Title: Os07g0656900 – Carboxypeptidase in Oryza sativa

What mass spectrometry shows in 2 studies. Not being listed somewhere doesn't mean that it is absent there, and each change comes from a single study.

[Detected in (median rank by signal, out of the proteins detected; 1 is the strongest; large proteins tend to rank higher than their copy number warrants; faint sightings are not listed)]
- seedling — no. 1700 of 4200 (1 study)
- shoot — no. 1900 of 4300 (1 study)
- shoot (Oryza sativa with Rhizoctonia solani) — no. 2100 of 4300 (1 study)